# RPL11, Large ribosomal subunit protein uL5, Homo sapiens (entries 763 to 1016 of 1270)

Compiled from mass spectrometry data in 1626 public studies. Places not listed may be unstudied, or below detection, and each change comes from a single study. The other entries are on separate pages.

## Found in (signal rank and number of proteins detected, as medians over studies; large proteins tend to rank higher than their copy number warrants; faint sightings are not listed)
  gingival crevicular fluid (Homo sapiens with microbial community)  rank 730 of 2500 (1 study)
  SW480 and SW620 cells  rank 890 of 3700 (1 study)
  skull  rank 960 of 4200 (2 studies, 520 to 1400)
  left ventricle  rank 1000 of 5000 (5 studies, 570 to 1800)
  kidney tubulointerstitium  rank 1200 of 6800 (1 study)
  kidney cortex  rank 1000 of 4600 (2 studies, 790 to 1200)
  subcutaneous adipose tissue  rank 930 of 3900 (3 studies, 530 to 1100)
  skeletal muscle fibers  rank 690 of 2200 (7 studies, 280 to 2000)
  brain  rank 1000 of 4500 (4 studies, 840 to 1600)
  2-cell embryo  rank 1200 of 6100 (1 study)
  nasal mucosa  rank 750 of 2400 (2 studies, 370 to 1100)
  meningioma  rank 700 of 2100 (1 study)
  infrarenal aorta  rank 740 of 2300 (1 study)
  femoral artery  rank 920 of 3600 (1 study)
  ileal surface epithelium  rank 500 of 1100 (1 study)
  carotid atherosclerotic plaque  rank 850 of 3000 (2 studies, 840 to 850)
  HCCLM3 cells  rank 1200 of 5800 (1 study)
  skeletal muscle  rank 780 of 2400 (13 studies, middle half 580 to 1000)
  visceral adipose tissue  rank 780 of 2400 (2 studies, 750 to 800)
  retina  rank 1000 of 4100 (2 studies, 520 to 1500)
  MCF7 and T47D cells  rank 1400 of 7400 (1 study)
  saliva  rank 560 of 1200 (1 study)
  right atrial appendage  rank 1000 of 3900 (1 study)
  cartilage  rank 400 of 620 (1 study)
  tear fluid  rank 890 of 3000 (5 studies, 850 to 1500)
  trigeminal ganglion  rank 780 of 2300 (1 study)
  heart  rank 870 of 2800 (5 studies, 640 to 1100)
  adrenal medulla  rank 810 of 2400 (1 study)
  prostate tumor xenograft  rank 640 of 1500 (1 study)
  adipocytes  rank 1000 of 3700 (2 studies, 800 to 1200)
  iPSC-derived neuronal cells  rank 1500 of 7600 (1 study)
  HEK293T cells (Homo sapiens with Severe acute respiratory syndrome coronavirus 2)  rank 1200 of 5200 (1 study)
  follicular fluid  rank 520 of 980 (1 study)
  meninges  rank 880 of 2800 (2 studies, 680 to 1100)
  HFFF-TERT fibroblasts (Homo sapiens with Human betaherpesvirus 5)  rank 1400 of 7000 (2 studies, 1000 to 1800)
  craniopharyngioma  rank 1000 of 3600 (1 study)
  CHP-212 cells  rank 740 of 1900 (1 study)
  white matter  rank 950 of 3100 (4 studies, 840 to 1700)
  frontal cortex  rank 1100 of 3900 (4 studies, 590 to 2000)
  seminal plasma  rank 480 of 780 (1 study)
  glomeruli  rank 690 of 1600 (3 studies, 460 to 800)
  temporal artery  rank 1100 of 4200 (1 study)
  ocular surface  rank 700 of 1600 (1 study)
  naive pluripotent stem cells  rank 1100 of 4300 (1 study)
  midbrain organoids  rank 1200 of 4400 (2 studies)
  blood neutrophils  rank 1100 of 3800 (9 studies, middle half 920 to 1400)
  blood  rank 1000 of 3400 (1 study)
  SW1990 cells  rank 1500 of 7000 (1 study)
  upper respiratory tract swabs (Homo sapiens with Severe acute respiratory syndrome coronavirus 2)  rank 620 of 1200 (1 study)
  chorionic villi  rank 610 of 1100 (2 studies, 510 to 700)
  PANC-1 and stellate cell co-culture  rank 850 of 2200 (1 study)
  VM-Cub-1 cells  rank 890 of 2400 (1 study)
  epiretinal membrane  rank 620 of 1200 (1 study)
  semen  rank 780 of 1800 (1 study)
  coronary artery  rank 550 of 880 (1 study)
  olfactory bulb  rank 1000 of 3000 (2 studies, 480 to 1600)
  dental pulp  rank 550 of 870 (1 study)
  mitral valve  rank 1000 of 3000 (1 study)
  tubulointerstitium  rank 670 of 1300 (1 study)
  SEM cells  rank 1700 of 8100 (1 study)
  hippocampus  rank 1200 of 4100 (4 studies, 720 to 1700)
  hepatocyte-like cells  rank 1100 of 3300 (1 study)
  saliva (microbial community with Homo sapiens)  rank 640 of 1100 (1 study)
  BJ fibroblasts  rank 980 of 2500 (1 study)
  skin dermal-epidermal junction  rank 600 of 920 (1 study)
  vertebra bone marrow  rank 1500 of 5400 (1 study)
  iPSC-derived cortical neurons  rank 1500 of 5500 (2 studies, 260 to 2700)
  pancreatic stroma  rank 910 of 2000 (1 study)
  occipital cortex  rank 1300 of 3800 (1 study)
  right atrium  rank 1500 of 5200 (2 studies, 1400 to 1500)
  thrombus  rank 990 of 2300 (1 study)
  temporal lobe  rank 1300 of 3800 (1 study)
  urine  rank 1000 of 2300 (3 studies, 380 to 1300)
  gastric tumor tissue immune cells  rank 860 of 1600 (1 study)
  mammary epithelial and breast cancer cell lines  rank 1400 of 4300 (1 study)
  muscle-tendon tissue  rank 1200 of 3000 (1 study)
  left atrium  rank 1600 of 5300 (1 study)
  endometrial organoids  rank 700 of 1100 (1 study)
  RC-K8 cells  rank 1900 of 7800 (1 study)
  cervical squamous cell carcinoma cells  rank 1700 of 6300 (1 study)
  T2 cells  rank 1500 of 4700 (1 study)
  carotid artery  rank 1000 of 2200 (1 study)
  internal thoracic artery endothelial cells  rank 1200 of 3000 (1 study)
  SaOS-2 cells  rank 1600 of 5400 (2 studies, 78 to 3100)
  occipital artery  rank 1400 of 4200 (1 study)
  PeTa cells  rank 1300 of 3700 (1 study)
  fibroblasts (Homo sapiens with Murine respirovirus)  rank 1900 of 7300 (1 study)
  iPSC-derived retinal pigment epithelium  rank 1900 of 7600 (1 study)
  glomerulus  rank 940 of 1800 (5 studies, 520 to 2000)
  liver microtissues  rank 800 of 1300 (1 study)
  SUIT-2.028 cells  rank 920 of 1700 (1 study)
  iris  rank 1200 of 2800 (1 study)
  MCF7-TR cells  rank 800 of 1300 (1 study)
  skull bone marrow  rank 1500 of 4300 (1 study)
  amygdala  rank 940 of 1700 (1 study)
  outer annulus fibrosus  rank 890 of 1500 (1 study)
  macrophages  rank 1400 of 3600 (2 studies, 740 to 2100)
  soleus muscle  rank 1600 of 4700 (2 studies, 1200 to 1900)
  Hs68 cells  rank 800 of 1200 (1 study)
  synovial membrane  rank 2000 of 7000 (1 study)
  metastatic tumor  rank 1100 of 2100 (1 study)
  MRC-5 cells (Homo sapiens with Simian adenovirus Y25 with Severe acute respiratory syndrome coronavirus 2)  rank 1900 of 5900 (1 study)
  prefrontal cortex  rank 2300 of 8500 (1 study)
  SCC13 cells  rank 1600 of 4400 (1 study)
  gastric tumor tissue  rank 970 of 1500 (1 study)
  dorsolateral prefrontal cortex  rank 1400 of 2800 (1 study)
  substantia nigra  rank 1800 of 4800 (3 studies, 980 to 2400)
  neutrophils  rank 1400 of 2900 (5 studies, 770 to 1900)
  myospheres  rank 1300 of 2500 (1 study)
  gastric tumor stroma  rank 1100 of 1500 (1 study)
  K029A cells  rank 2200 of 6600 (1 study)
  bile  rank 1200 of 2000 (2 studies, 1100 to 1400)
  left ventricle myocardium  rank 1500 of 2800 (1 study)
  oocytes  rank 1200 of 1900 (1 study)
  CHME3 cells  rank 1700 of 3800 (1 study)
  urothelial tumoroids  rank 1800 of 3800 (1 study)
  testis  rank 1800 of 3900 (2 studies, 440 to 3200)
  SW1710 cells  rank 1500 of 2500 (1 study)
  uterine fluid  rank 1500 of 2400 (1 study)
  parietal cortex  rank 1900 of 3700 (1 study)
  premotor cortex  rank 1900 of 3700 (1 study)
  urothelial tumor cells  rank 1900 of 3700 (1 study)
  Patu-T cells  rank 1800 of 2800 (1 study)
  JJN-3 cells  rank 3200 of 8400 (1 study)
  olfactory neuroepithelial cells  rank 2000 of 2900 (1 study)
  NCI-H929 cells  rank 3800 of 8500 (1 study)

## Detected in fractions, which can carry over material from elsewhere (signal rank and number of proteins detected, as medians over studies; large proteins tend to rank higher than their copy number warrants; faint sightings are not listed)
  melanoma cells, 60S ribosomal subunits  rank 1 of 200 (1 study)
  melanoma cells, 80S monosomes  rank 2 of 250 (1 study)
  HEK293 cells, polysome fractions 9-10  rank 9 of 2900 (1 study)
  HEK293F cells, sucrose cushion pellet  rank 12 of 2000 (1 study)
  HepaRG cells, culture medium  rank 7 of 640 (1 study)
  HEK293 cells, polysome fractions 11-20  rank 15 of 2300 (1 study)
  melanoma cells, 40S ribosomal subunits  rank 9 of 460 (1 study)
  Huh7 cells, polysomes (Homo sapiens with Poliovirus)  rank 14 of 990 (1 study)
  pancreatic cancer cell lines, cell surface  rank 30 of 3600 (1 study)
  Huh7 cells, polysomes (Homo sapiens with Zika virus)  rank 18 of 960 (1 study)
  IMR-90 cells, insoluble fraction  rank 57 of 7300 (1 study)
  HEK293T cells, microsomes  rank 55 of 6400 (1 study)
  Huh7 cells, polysomes  rank 22 of 990 (1 study)
  foreskin fibroblasts, cytoplasm  rank 57 of 5900 (1 study)
  Huh7 cells, polysomes (Homo sapiens with Dengue virus)  rank 23 of 880 (1 study)
  Expi293F cells, ribosomes  rank 19 of 410 (1 study)
  HEK293F cells, cytoplasm  rank 79 of 5700 (1 study)
  iPSC-derived cardiac fibroblast matrix, decellularized extracellular matrix  rank 79 of 5700 (1 study)
  T128 cells, cell surface  rank 63 of 2800 (1 study)
  BLaER1 cells, chromatin  rank 83 of 4800 (1 study)
  ARH-77 cells, cell surface  rank 62 of 2500 (1 study)
  UM-UC-3 cells, extracellular matrix  rank 33 of 650 (1 study)
  HEK293F cells, microsomes  rank 78 of 3500 (1 study)
  virions (Zaire ebolavirus with Homo sapiens)  rank 76 of 3300 (1 study)
  coronary artery endothelial cells, nucleus  rank 45 of 1200 (1 study)
  L363 cells, cell surface  rank 74 of 3000 (1 study)
  mammary epithelial cells, ribosomes  rank 41 of 880 (1 study)
  BEAS-2B cells, cytoplasm  rank 87 of 3800 (1 study)
  HEK293 cells, Sarkosyl-soluble fraction  rank 85 of 3300 (1 study)
  primary hepatocytes, culture medium  rank 44 of 870 (1 study)
  HEK293F cells, cytosol  rank 82 of 2900 (1 study)
  T24 cells, extracellular matrix  rank 46 of 880 (1 study)
  rhabdomyosarcoma cells, membranes  rank 100 of 4500 (1 study)
  fibroblasts, ribosomes  rank 32 of 400 (1 study)
  foreskin fibroblasts, nucleus  rank 110 of 4500 (1 study)
  KOPN-8 cells, cell surface  rank 77 of 2100 (1 study)
  MM.1S cells, cell surface  rank 90 of 2900 (1 study)
  NLF cells, plasma membrane  rank 110 of 4300 (1 study)
  MDA-MB-231 cells, nucleus  rank 120 of 4600 (1 study)
  16HBE14o- cells, microvesicles (Homo sapiens with Mycobacteroides abscessus)  rank 120 of 4500 (1 study)
  16HBE14o- cells, microvesicles  rank 110 of 3800 (1 study)
  RPMI 8226 cells, cell surface  rank 97 of 2900 (2 studies, 83 to 110)
  myeloma plasma cells, cell surface  rank 83 of 2000 (1 study)
  engineered vascular tissue, ECM-enriched extract (guanidine)  rank 160 of 7800 (1 study)
  MDA-MB-231 cells, membranes  rank 130 of 4300 (1 study)
  AMO-1 cells, cell surface  rank 100 of 2600 (3 studies, 80 to 150)
  EBV B lymphoblastoid cells, cell surface  rank 100 of 2700 (1 study)
  BV-173 cells, cell surface  rank 99 of 2500 (1 study)
  adipocytes, mitochondria  rank 92 of 2000 (1 study)
  BEL-1 cells, cell surface  rank 99 of 2300 (1 study)
  J82 cells, extracellular matrix  rank 43 of 430 (1 study)
  HEK293T cells, virus-like particles  rank 26 of 150 (1 study)
  HEK293F cells, nucleus  rank 160 of 5100 (1 study)
  SK-N-BE(2)-C cells, plasma membrane  rank 160 of 4900 (1 study)
  endothelial cells, extracellular vesicles  rank 77 of 1100 (1 study)
  RPE1 cells, DNA-protein cross-links  rank 110 of 2200 (1 study)
  NGP cells, plasma membrane  rank 190 of 5500 (1 study)
  SK-N-AS cells, plasma membrane  rank 180 of 4400 (1 study)
  TOM-1 cells, cell surface  rank 130 of 2300 (1 study)
  THP-1 cells, culture medium  rank 120 of 2000 (1 study)
  H1299 cells, nuclear inclusions  rank 160 of 3300 (1 study)
  NCCIT cells, membranes  rank 160 of 3400 (1 study)
  monocyte-derived macrophages, cell surface  rank 83 of 890 (1 study)
  RS4;11 cells, cell surface  rank 140 of 2600 (1 study)
  A549 cells, nucleus  rank 110 of 1500 (1 study)
  KE-37 cells, centrosomes  rank 160 of 3000 (1 study)
  SEM cells, cell surface  rank 140 of 2400 (1 study)
  SH-SY5Y cells, plasma membrane  rank 200 of 4600 (1 study)
  umbilical vein endothelial cells, mitochondria (Homo sapiens with Acinetobacter baumannii)  rank 150 of 2600 (1 study)
  myoblasts, membranes  rank 160 of 3000 (1 study)
  HPDE6-C7 cells, cell-derived extracellular matrix  rank 72 of 570 (1 study)
  U2OS cells, microtubule-enriched residue  rank 160 of 2800 (1 study)
  U2OS cells, SDS-insoluble fraction  rank 97 of 1000 (1 study)
  glioblastoma cells, mitochondria-associated membranes  rank 270 of 7500 (1 study)
  U2OS cells, chromatin  rank 190 of 3600 (2 studies, 160 to 210)
  PC-3 cells, extracellular vesicles  rank 200 of 3600 (1 study)
  Expi293F cells, extracellular vesicles  rank 180 of 2900 (1 study)
  SK-OV-3 cells, extracellular vesicles  rank 110 of 1200 (1 study)
  HEK293 cells, exported nanoparticle-condensate complexes  rank 170 of 2500 (1 study)
  MDA-MB-231 cells, extracellular vesicles  rank 150 of 1900 (5 studies, 27 to 390)
  SUP-B15 cells, cell surface  rank 160 of 2300 (1 study)
  SUM159PT cells, lipid droplets  rank 85 of 620 (1 study)
  induced pluripotent stem cells, mitochondria-enriched membranes  rank 200 of 3300 (1 study)
  SH-SY5Y cells, cell surface  rank 170 of 2300 (1 study)
  CD138+ myeloma plasma cells, cell surface  rank 80 of 510 (1 study)
  REH cells, cell surface  rank 170 of 2300 (1 study)
  NCI-H358 cells in decellularized lung scaffold, extracellular matrix extract (Homo sapiens with Rattus norvegicus)  rank 200 of 3000 (1 study)
  AC16 cells, extracellular vesicles  rank 170 of 2000 (1 study)
  engineered vascular tissue, soluble extract  rank 330 of 8100 (1 study)
  MIA PaCa-2 cells, membranes  rank 180 of 2300 (1 study)
  fibroblasts, organelles  rank 310 of 6700 (1 study)
  HAP1 cells, mitochondria  rank 200 of 2700 (1 study)
  fibroblasts, organelles (Homo sapiens with Murine respirovirus)  rank 320 of 6700 (1 study)
  SH-SY5Y cells, extracellular neuromelanin-like granules  rank 170 of 1900 (1 study)
  apoptotic bodies, extracellular vesicles  rank 190 of 2200 (1 study)
  vascular smooth muscle cells, extracellular vesicles  rank 250 of 3900 (1 study)
  liver, microsomes  rank 250 of 3800 (1 study)
  MDA-MB-231 cells, cytosol  rank 270 of 4200 (1 study)
  retina, RIPA buffer extract  rank 280 of 4600 (1 study)
  Jurkat cells, nucleus  rank 180 of 1900 (1 study)
  trophectoderm stem cells, nanovesicles  rank 190 of 2100 (1 study)
  MDS-L cells, nucleus  rank 220 of 2400 (1 study)
  A549 cells, early endosomes (Homo sapiens with Influenza A virus)  rank 390 of 7400 (1 study)
  iPSC-derived astrocytes, extracellular vesicles (Homo sapiens with JC polyomavirus)  rank 280 of 3600 (1 study)
  HUVEC, extracellular matrix deposit  rank 190 of 1700 (1 study)
  MRC-5 cells, membranes  rank 260 of 2800 (1 study)
  RPE-1 cells, cell-derived extracellular matrix  rank 170 of 1200 (1 study)
  appendix, lysosome-enriched fraction  rank 230 of 2100 (1 study)
  U937 cells, culture medium  rank 230 of 2100 (1 study)
  HEK293T cells, extracellular vesicles  rank 240 of 2300 (4 studies, 230 to 260)
  KG-1a cells, SMA-resistant membranes  rank 260 of 2700 (1 study)
  HCT116 cells, nucleoli  rank 160 of 970 (1 study)
  THP-1 macrophages, lipid droplets  rank 200 of 1600 (1 study)
  HEK293T cells, polyG inclusions  rank 120 of 520 (1 study)
  K562 cells, mitochondria insoluble fraction  rank 270 of 2700 (1 study)
  NCI-H358 tumoroids, extracellular matrix extract  rank 260 of 2500 (1 study)
  breast fibroblasts, extracellular vesicles  rank 180 of 1100 (1 study)
  HIPEC cells, extracellular vesicles (Homo sapiens with Human betaherpesvirus 5)  rank 250 of 2300 (1 study)
  breast cancer bone metastatic cells, Dact1 condensates  rank 170 of 1100 (1 study)
  kidney organoids, extracellular matrix  rank 310 of 3500 (1 study)
  U2OS cells, nucleus  rank 260 of 2300 (2 studies, 140 to 390)
  HEK293 cells, extracellular vesicles  rank 150 of 770 (1 study)
  OMM2.5 cells, extracellular vesicles  rank 220 of 1600 (1 study)
  ARPE-19 cells, early endosomes  rank 280 of 2600 (1 study)
  RPE1 cells, chromatin  rank 370 of 4600 (1 study)
  KBM-7 cells, chromatin  rank 310 of 3200 (1 study)
  HEK293 cells, cytosol  rank 330 of 3500 (1 study)
  substantia nigra, neuromelanin granules  rank 230 of 1800 (1 study)